Title: Bos taurus COMM domain containing 8 (COMMD8)

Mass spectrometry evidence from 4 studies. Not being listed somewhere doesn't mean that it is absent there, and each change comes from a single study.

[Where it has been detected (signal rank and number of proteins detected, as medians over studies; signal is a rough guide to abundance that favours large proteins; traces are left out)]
- 4-6 cell embryo — no. 530 of 1600 (1 study)
- 8-12 cell embryo — no. 700 of 1600 (1 study)
- embryo — no. 810 of 1700 (1 study)
- blastocyst — no. 1200 of 2000 (1 study)
- testis — no. 2100 of 4400 (1 study)
- kidney — no. 2600 of 5200 (1 study)